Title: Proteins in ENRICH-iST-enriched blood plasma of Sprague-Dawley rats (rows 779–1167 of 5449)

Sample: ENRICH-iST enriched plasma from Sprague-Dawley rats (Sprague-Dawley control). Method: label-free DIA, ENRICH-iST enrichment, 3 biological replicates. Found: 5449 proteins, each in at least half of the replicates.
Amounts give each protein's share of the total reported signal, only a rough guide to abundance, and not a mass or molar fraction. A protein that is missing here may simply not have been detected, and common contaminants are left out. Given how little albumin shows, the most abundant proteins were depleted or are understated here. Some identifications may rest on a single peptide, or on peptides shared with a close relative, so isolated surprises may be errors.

gene_name,protein_name,abundance (ppm)
Sorbs3,Sorbin and SH3 domain containing 3,77
Pgls,6-phosphogluconolactonase,77
Rpl18a,Large ribosomal subunit protein eL20,77
Ctnnd1,Catenin delta 1,77
Casc3,Protein CASC3,76
Stxbp5,Syntaxin-binding protein 5,76
Gna13,Guanine nucleotide-binding protein subunit alpha-13,76
Hadha,"Trifunctional enzyme subunit alpha, mitochondrial",76
Lmf2,Lipase maturation factor 2,76
Sfxn1,Sideroflexin-1,76
Erp44,Endoplasmic reticulum protein 44,76
Golga2,Golgin subfamily A member 2,76
Opa1,"Dynamin-like GTPase OPA1, mitochondrial",76
Cycs,"Cytochrome c, somatic",76
LOC100911413,Deleted in malignant brain tumors 1 protein,75
Idh2,"Isocitrate dehydrogenase [NADP], mitochondrial",75
Selp,P-selectin,75
Adss,Adenylosuccinate synthetase isozyme 2,75
Ddost,Dolichyl-diphosphooligosaccharide--protein glycosyltransferase 48 kDa subunit,75
Lap3,Cytosol aminopeptidase,75
Eif3h,Eukaryotic translation initiation factor 3 subunit H,75
Rab8a,Ras-related protein Rab-8A,75
Atp8a1,Phospholipid-transporting ATPase,74
LOC120100835,Vomeronasal type-2 receptor 1-like,74
Tom1,Target of myb1 membrane trafficking protein,74
Ndufa13,NADH dehydrogenase [ubiquinone] 1 alpha subcomplex subunit 13,74
F11r,Junctional adhesion molecule A,74
Inpp5d,"Phosphatidylinositol 3,4,5-trisphosphate 5-phosphatase 1",74
Nmnat3,Nicotinamide-nucleotide adenylyltransferase,73
Pef1,Peflin,73
Epb41,Protein 4.1,73
Esam,Endothelial cell-selective adhesion molecule,73
Nlrx1,NLR family member X1,73
Bola2,"BolA family member 2, pseudogene 1",73
Eif3f,Eukaryotic translation initiation factor 3 subunit F,72
Txn,Thioredoxin,72
Sdcbp,Syntenin-1,72
Gnb2,Guanine nucleotide-binding protein G(I)/G(S)/G(T) subunit beta-2,72
Eif3j,Eukaryotic translation initiation factor 3 subunit J,72
Atp6v0d1,ATPase H+ transporting V0 subunit D1,72
Rab33b,"RAB33B, member RAS oncogene family",72
Rab37,"RAB37, member RAS oncogene family",72
Ube2o,Ubiquitin-conjugating enzyme E2O,72
Kcnj5,G protein-activated inward rectifier potassium channel 4,71
Vamp7,Vesicle-associated membrane protein 7,71
Cyb5b,Cytochrome b5 type B,71
Pam,Peptidylglycine alpha-amidating monooxygenase,71
Arl8b,ADP-ribosylation factor-like protein 8B,71
Lrrc32,Leucine rich repeat containing 32,71
Arf2,ADP-ribosylation factor 2,71
Arfgap1,ADP-ribosylation factor GTPase-activating protein 1,71
ENSRNOG00000066203,Ig-like domain-containing protein,71
Ube2l3,Ube2l3 protein,71
Arfip1,Arfaptin-1,71
Eif3d,Eukaryotic translation initiation factor 3 subunit D,71
Cct3,T-complex protein 1 subunit gamma,70
Immt,MICOS complex subunit Mic60,70
Ptpn1,Tyrosine-protein phosphatase non-receptor type 1,70
Xpnpep1,Xaa-Pro aminopeptidase 1,70
Pck2,phosphoenolpyruvate carboxykinase (GTP),70
Rarres2,Retinoic acid receptor responder protein 2,70
Tmed4,Transmembrane p24 trafficking protein 4,70
Ndufs1,"NADH-ubiquinone oxidoreductase 75 kDa subunit, mitochondrial",70
Ndufv2,"NADH dehydrogenase [ubiquinone] flavoprotein 2, mitochondrial",70
Pxdn,Peroxidasin,70
Rap1a,Ras-related protein Rap-1A,70
ENSRNOG00000065191,Ig-like domain-containing protein,70
Cisd2,CDGSH iron-sulfur domain-containing protein 2,70
Xdh,Xanthine dehydrogenase/oxidase,69
Macf1,Microtubule-actin cross-linking factor 1,69
Arhgef12,Rho guanine nucleotide exchange factor 12,69
Sema3g,Semaphorin 3G,69
Sh3gl1,Endophilin-A2,69
Rab13,Ras-related protein Rab-13,69
ENSRNOG00000064245,Ig-like domain-containing protein,69
Mob4,MOB-like protein phocein,69
Sars1,"Serine--tRNA ligase, cytoplasmic",69
Cdh1,Cadherin-1,69
Dapp1,Dual adaptor of phosphotyrosine and 3-phosphoinositides 1,68
Sec61b,Protein transport protein Sec61 subunit beta,68
Nsf,Vesicle-fusing ATPase,68
Gatm,"Glycine amidinotransferase, mitochondrial",68
Nnt,proton-translocating NAD(P)(+) transhydrogenase,68
Vasn,Vasorin,68
Vcp,Transitional endoplasmic reticulum ATPase,68
Lonp2,"Lon protease homolog 2, peroxisomal",67
Ykt6,Synaptobrevin homolog YKT6,67
Fstl1,Follistatin-related protein 1,67
Nme2,Nucleoside diphosphate kinase B,67
Stx12,Syntaxin-12,67
ENSRNOG00000063035,Ig-like domain-containing protein,67
Ap3d1,Adaptor related protein complex 3 subunit delta 1,67
ENSRNOG00000069838,Ig-like domain-containing protein,67
Ttyh3,Protein tweety homolog,66
Gpx4,Phospholipid hydroperoxide glutathione peroxidase,66
Txnl1,Thioredoxin-like protein 1,66
Capn5,Calpain-5,66
Ripor2,Rho family-interacting cell polarization regulator 2,66
Septin9,Septin-9,66
Cyb5r3,NADH-cytochrome b5 reductase 3,66
Mink1,Misshapen-like kinase 1,66
Fut8,"Alpha-(1,6)-fucosyltransferase",66
Myo1g,Myosin IG,65
Dlst,"Dihydrolipoyllysine-residue succinyltransferase component of 2-oxoglutarate dehydrogenase complex, mitochondrial",65
Exoc4,Exocyst complex component 4,65
Flii,"FLII, actin remodeling protein",65
Slc38a10,Solute carrier family 38 member 10,65
Lman1,Protein ERGIC-53,65
Tpm2,Tropomyosin beta chain,65
RT1-CE1,"RT1 class Ia, locus A2",65
Acaa2,"3-ketoacyl-CoA thiolase, mitochondrial",65
Dync1h1,Cytoplasmic dynein 1 heavy chain 1,64
Ppp2cb,Serine/threonine-protein phosphatase 2A catalytic subunit beta isoform,64
Tufm,"Elongation factor Tu, mitochondrial",64
P56571,"ES1 protein homolog, mitochondrial",64
Igf1,Insulin-like growth factor 1,64
Phb2,Prohibitin-2,64
Uqcrfs1,"Cytochrome b-c1 complex subunit Rieske, mitochondrial",64
Nbeal2,Neurobeachin-like 2,64
Sh3kbp1,SH3 domain-containing kinase-binding protein 1,64
Eif3c,Eukaryotic translation initiation factor 3 subunit C,63
Eif3i,Eukaryotic translation initiation factor 3 subunit I,63
St13,Hsc70-interacting protein,63
Eif4g2,"Eukaryotic translation initiation factor 4, gamma 2",63
Mvp,Major vault protein,63
Q62713,Neutrophil antibiotic peptide NP-3A,63
Rock2,Rho-associated protein kinase 2,63
Wbp2,WW domain-binding protein 2,63
RGD1565617,"Similar to Ig variable region, light chain",63
Mpst,3-mercaptopyruvate sulfurtransferase,63
Hspg2,Heparan sulfate proteoglycan 2,62
Cab39,Calcium binding protein 39,62
Spcs2,Signal peptidase complex subunit 2,62
Pkdcc,"Protein kinase domain containing, cytoplasmic",62
Vdac2,Non-selective voltage-gated ion channel VDAC2,62
Eif3b,Eukaryotic translation initiation factor 3 subunit B,62
Ppp1r14a,Protein phosphatase 1 regulatory subunit 14A,62
Eif3g,Eukaryotic translation initiation factor 3 subunit G,62
AABR07034730.3,Ig-like domain-containing protein,62
Ctps1,CTP synthase,62
Dok2,Docking protein 2,61
Gcsam,"Germinal center-associated, signaling and motility",61
Asap2,"ArfGAP with SH3 domain, ankyrin repeat and PH domain 2",61
Gpd2,"Glycerol-3-phosphate dehydrogenase, mitochondrial",61
Jpt2,Jupiter microtubule associated homolog 2,61
Otud7b,ubiquitinyl hydrolase 1,61
Cnp,"2',3'-cyclic-nucleotide 3'-phosphodiesterase",61
Cd38,ADP-ribosyl cyclase/cyclic ADP-ribose hydrolase 1,60
Reep2,Receptor expression-enhancing protein,60
Hnrnpr,Heterogeneous nuclear ribonucleoprotein R,60
Tmed10,Transmembrane emp24 domain-containing protein 10,60
Np4,Defensin alpha 4,60
Eml1,Echinoderm microtubule-associated protein-like 1,60
Fh,"Fumarate hydratase, mitochondrial",60
Cct6a,Chaperonin containing TCP1 subunit 6A,60
Tpi1,Triosephosphate isomerase,60
Acadm,"Medium-chain specific acyl-CoA dehydrogenase, mitochondrial",60
Rps12,Small ribosomal subunit protein eS12,60
Ubfd1,Ubiquitin family domain containing 1,60
Arpc3,Actin-related protein 2/3 complex subunit 3,60
Cnst,"Consortin, connexin sorting protein",60
Pm20d1,Peptidase M20 domain containing 1,59
Stk3,Serine/threonine-protein kinase 3,59
Qdpr,Dihydropteridine reductase,59
Nipsnap3a,Nipsnap homolog 3B,59
Spon2,Spondin-2,59
Slc25a13,"Electrogenic aspartate/glutamate antiporter SLC25A13, mitochondrial",59
Ddx3x,RNA helicase,59
Grb2,Growth factor receptor-bound protein 2,59
Eea1,Early endosome antigen 1,59
Eef1g,Elongation factor 1-gamma,59
Cep170,Centrosomal protein 170,59
Lamtor1,Ragulator complex protein LAMTOR1,59
Ctsl,Procathepsin L,59
Rab5c,"RAB5C, member RAS oncogene family",59
Spcs3,Signal peptidase complex subunit 3,59
Map1b,Microtubule-associated protein 1B,59
Uba1,Ubiquitin-like modifier-activating enzyme 1,59
Hnrnpf,Heterogeneous nuclear ribonucleoprotein F,58
Arf6,ADP-ribosylation factor 6,58
ENSRNOG00000070329,Perilipin,58
Plxna4,Plexin A4,58
Timp2,Metalloproteinase inhibitor 2,58
Slc7a5,Large neutral amino acids transporter small subunit 1,58
Tsg101,Tumor susceptibility gene 101 protein,58
Stk10,Serine/threonine-protein kinase 10,58
LOC100360610,Ig-like domain-containing protein,58
Atp5pb,"ATP synthase peripheral stalk subunit b, mitochondrial",58
Hm13,Histocompatibility minor 13,58
Yars1,"Tyrosine--tRNA ligase, cytoplasmic",58
St6gal1,"Beta-galactoside alpha-2,6-sialyltransferase 1",58
Arpc2,Actin-related protein 2/3 complex subunit 2,58
Ubap2l,Ubiquitin associated protein 2-like,57
Gm2a,GM2 ganglioside activator,57
Grap2,GRB2-related adaptor protein 2,57
Atl3,Atlastin-3,57
Cfd,Complement factor D,57
Spata5,Spermatogenesis associated 5,57
AABR07065808.1,Ig-like domain-containing protein,57
Leg1,Similar to RIKEN cDNA 2310057J18,57
Rtca,RNA 3'-terminal-phosphate cyclase (ATP),57
Vma21,Vacuolar ATPase assembly integral membrane protein VMA21,57
Stxbp1,Syntaxin-binding protein 1,57
Hadhb,"Trifunctional enzyme subunit beta, mitochondrial",57
Numb,Protein numb homolog,57
Serpinb11,Serpin family B member 11,56
Mepe,Matrix extracellular phosphoglycoprotein,56
Dync1i2,Cytoplasmic dynein 1 intermediate chain 2,56
Glrx3,Glutaredoxin-3,56
Etfa,"Electron transfer flavoprotein subunit alpha, mitochondrial",56
Ei24,Etoposide-induced protein 2.4 homolog,56
Mogs,Mannosyl-oligosaccharide glucosidase,56
Eif3a,Eukaryotic translation initiation factor 3 subunit A,56
Gstm1,Glutathione S-transferase Mu 1,56
Mob1a,MOB kinase activator 1A,56
Atp1b3,Sodium/potassium-transporting ATPase subunit beta-3,56
Dars1,"Aspartate--tRNA ligase, cytoplasmic",56
Tpt1,Translationally-controlled tumor protein,56
Ola1,Obg-like ATPase 1,56
Sell,L-selectin,55
Prune1,Exopolyphosphatase PRUNE1,55
Gbp2,Guanylate-binding protein 2,55
Mrps36,Mitochondrial ribosomal protein S36,55
Htra2,HtrA serine peptidase 2,55
Mycbp,Myc binding protein,55
Ptbp3,Polypyrimidine tract-binding protein 3,55
Rab18,Ras-related protein Rab-18,55
Uso1,General vesicular transport factor p115,55
Slc12a2,Solute carrier family 12 member 2,55
Gsta3,Glutathione S-transferase alpha-3,55
Sh3bgrl3,SH3 domain-binding glutamic acid-rich-like protein 3,55
AABR07061001.1,Ig-like domain-containing protein,55
Ap3b1,AP-3 complex subunit beta,55
Pygl,"Glycogen phosphorylase, liver form",55
Pdcd6,Programmed cell death protein 6,54
Ptms,Parathymosin,54
Vnn3,Vanin 3,54
Mfge8,Lactadherin,54
Tbxas1,Thromboxane-A synthase,54
Micall1,MICAL-like protein 1,54
Rars1,"Arginine--tRNA ligase, cytoplasmic",54
Cbr1,Carbonyl reductase [NADPH] 1,54
Slc9a1,Sodium/hydrogen exchanger 1,53
Anxa3,Annexin A3,53
Tpd52l1,TPD52 like 1,53
Nedd4,E3 ubiquitin-protein ligase NEDD4,53
Brk1,BRICK1 subunit of SCAR/WAVE actin nucleating complex,53
Hint1,Adenosine 5'-monophosphoramidase HINT1,53
Dag1,Dystroglycan 1,53
Arpp19,cAMP-regulated phosphoprotein 19,53
Nploc4,Nuclear protein localization protein 4 homolog,53
Plxdc2,Plexin domain containing 2,53
Serpina3c,"Serine (or cysteine) proteinase inhibitor, clade A, member 3C",53
Sec22b,Vesicle-trafficking protein SEC22b,53
Pgrmc2,Membrane-associated progesterone receptor component 2,53
Arhgef2,Rho guanine nucleotide exchange factor 2,53
Ifi47,Interferon gamma inducible protein 47,53
Rras,Ras-related protein R-Ras,53
Emc10,ER membrane protein complex subunit 10,53
Acsl5,Long-chain-fatty-acid--CoA ligase 5,52
Thy1,Thy-1 membrane glycoprotein,52
Suclg2,Succinate--CoA ligase,52
Cd1d,Antigen-presenting glycoprotein CD1d,52
Ube2d2b,Ubiquitin-conjugating enzyme E2 D2B,52
Plcg2,"1-phosphatidylinositol 4,5-bisphosphate phosphodiesterase gamma-2",52
Icam2,Intercellular adhesion molecule 2,52
Hsd17b4,Peroxisomal multifunctional enzyme type 2,52
Eif5,Eukaryotic translation initiation factor 5,52
Ache,Acetylcholinesterase,52
Alox5ap,Arachidonate 5-lipoxygenase-activating protein,52
Uqcrc2,"Cytochrome b-c1 complex subunit 2, mitochondrial",52
Nucb2,Nucleobindin-2,51
Aifm1,"Apoptosis-inducing factor 1, mitochondrial",51
Golim4,Golgi integral membrane protein 4,51
Rarres1,Retinoic acid receptor responder (Tazarotene induced) 1,51
Park7,Parkinson disease protein 7 homolog,51
Akap10,A-kinase anchoring protein 10,51
Plgrkt,Plasminogen receptor (KT),51
Gtpbp2,GTP binding protein 2,51
Pura,Transcriptional activator protein Pur-alpha,51
Proser2,Proline and serine rich 2,51
Tacc1,"Transforming, acidic coiled-coil containing protein 1",51
Lrrfip1,Leucine-rich repeat flightless-interacting protein 1,51
Tbca,Tubulin-specific chaperone A,51
Dnaja4,"DnaJ (Hsp40) homolog, subfamily A, member 4",51
Sdha,"Succinate dehydrogenase [ubiquinone] flavoprotein subunit, mitochondrial",50
Ndufb8,"NADH dehydrogenase [ubiquinone] 1 beta subcomplex subunit 8, mitochondrial",50
Eif4h,Eukaryotic translation initiation factor 4H,50
Cnr2,Cannabinoid receptor 2,50
C2h1orf162,Similar to human chromosome 1 open reading frame 162,50
Hsp90aa1,Heat shock protein HSP 90-alpha,50
Strip1,Striatin interacting protein 1,50
Pmm2,Phosphomannomutase,50
Vcam1,Vascular cell adhesion protein 1,50
Acsl1,Long-chain-fatty-acid--CoA ligase 1,50
Nudc,Nuclear migration protein nudC,50
Gucy1a1,Guanylate cyclase soluble subunit alpha-1,50
Pdcd4,Programmed cell death protein 4,50
Ap1b1,AP-1 complex subunit beta-1,50
Gas2l1,Growth arrest-specific 2 like 1,50
Tbcc,Tubulin folding cofactor C,49
Ctbp1,C-terminal-binding protein 1,49
Eps15,Epidermal growth factor receptor pathway substrate 15,49
Lrrc47,Leucine rich repeat containing 47,49
Ctbs,Di-N-acetylchitobiase,49
Iqgap1,IQ motif containing GTPase activating protein 1,49
Cib1,Calcium and integrin-binding protein 1,49
Zc3hav1,Zinc finger CCCH-type antiviral protein 1,49
Zwint,Outer kinetochore KNL1 complex subunit ZWINT,49
Purb,Transcriptional regulator protein Pur-beta,49
Sh3glb1,Endophilin-B1,49
Dnajb11,DnaJ homolog subfamily B member 11,49
Ppp1r7,Protein phosphatase 1 regulatory subunit 7,49
Mapkapk3,MAP kinase-activated protein kinase 3,48
Enpp1,Ectonucleotide pyrophosphatase/phosphodiesterase family member 1,48
B3gnt2,Hexosyltransferase,48
Got2,"Aspartate aminotransferase, mitochondrial",48
Myl1,"Myosin light chain 1/3, skeletal muscle isoform",48
Slc9a9,Sodium/hydrogen exchanger 9,48
Ubb/Rps27a/Uba52/…,Polyubiquitin-B,48
Adissp,Adipose-secreted signaling protein,48
Ndufb5,"NADH dehydrogenase [ubiquinone] 1 beta subcomplex subunit 5, mitochondrial",48
Galk1,Galactokinase 1,48
Copa,Coatomer subunit alpha,48
Ufc1,Ubiquitin-fold modifier-conjugating enzyme 1,48
Ppbp,Pro-platelet basic protein,47
Fdps,Farnesyl pyrophosphate synthase,47
Chchd3,Coiled-coil-helix-coiled-coil-helix domain containing 3,47
Fbln5,Fibulin-5,47
Atxn2l,Ataxin 2-like,47
Cc2d1a,Coiled-coil and C2 domain-containing protein 1A,47
Mrpl12,Mitochondrial ribosomal protein L12,47
Nmt1,Glycylpeptide N-tetradecanoyltransferase 1,47
Srgap2,SLIT-ROBO Rho GTPase-activating protein 2,47
Gng11,Guanine nucleotide-binding protein G(I)/G(S)/G(O) subunit gamma-11,47
Eci1,"Enoyl-CoA delta isomerase 1, mitochondrial",47
Rnh1,Ribonuclease inhibitor,47
Hprt1,Hypoxanthine-guanine phosphoribosyltransferase,47
Tubb3,Tubulin beta-3 chain,47
Vamp3,Vesicle-associated membrane protein 3,47
Fkbp5,peptidylprolyl isomerase,47
Mfsd6,Major facilitator superfamily domain containing 6,46
Amy1,Alpha-amylase,46
Prps2,Ribose-phosphate pyrophosphokinase 2,46
Acaa1a,"3-ketoacyl-CoA thiolase A, peroxisomal",46
Coro1b,Coronin-1B,46
Acadl,"Long-chain specific acyl-CoA dehydrogenase, mitochondrial",46
Ctsd,Cathepsin D,46
Crip1,Cysteine-rich protein 1,46
Ppp3ca,Protein phosphatase 3 catalytic subunit alpha,46
Usp5,Ubiquitin carboxyl-terminal hydrolase,46
Grn,Progranulin,46
Psmd4,26S proteasome non-ATPase regulatory subunit 4,46
Aimp1,Aminoacyl tRNA synthetase complex-interacting multifunctional protein 1,46
Cst6,Cystatin E/M,46
Actr1a,Alpha-centractin,46
Tgfb1i1,Transforming growth factor beta-1-induced transcript 1 protein,46
P01883,Ig delta chain C region,45
Uaca,Uveal autoantigen with coiled-coil domains and ankyrin repeats,45
Sh3bp1,SH3 domain-binding protein 1,45
Btd,Biotinidase,45
Paip2,Polyadenylate-binding protein-interacting protein 2,45
Nap1l1,Nucleosome assembly protein 1-like 1,45
Atrn,Attractin,45
Trappc3,Trafficking protein particle complex subunit 3,45
Wdr44,WD repeat-containing protein 44,45
Naxe,NAD(P)H-hydrate epimerase,45
Ccdc92,Coiled-coil domain containing 92,45
Rab5a,Ras-related protein Rab-5A,45
Actbl2,"Actin, beta-like 2",45
Ensa,Alpha-endosulfine,45
Etfdh,"Electron transfer flavoprotein-ubiquinone oxidoreductase, mitochondrial",45
Iqgap2,IQ motif containing GTPase activating protein 2,45
Srprb,Signal recognition particle receptor subunit beta,45
Prkaca,cAMP-dependent protein kinase catalytic subunit alpha,45
Vwa8,von Willebrand factor A domain containing 8,45
Mindy1,Ubiquitin carboxyl-terminal hydrolase MINDY-1,44
Pfkm,"ATP-dependent 6-phosphofructokinase, muscle type",44
Aldh6a1,"Methylmalonate-semialdehyde/malonate-semialdehyde dehydrogenase [acylating], mitochondrial",44
Prkcsh,Protein kinase C substrate 80K-H,44
Rplp2,Large ribosomal subunit protein P2,44
Stk4,non-specific serine/threonine protein kinase,44
ENSRNOG00000063713,Ig-like domain-containing protein,44
Efemp2,EGF containing fibulin extracellular matrix protein 2,44
Tmem245,Transmembrane protein 245,44
Mapk14,Mitogen-activated protein kinase 14,44
Twf2,Twinfilin actin-binding protein 2,44
Dnm3,Dynamin-3,44
Necap2,Adaptin ear-binding coat-associated protein 2,44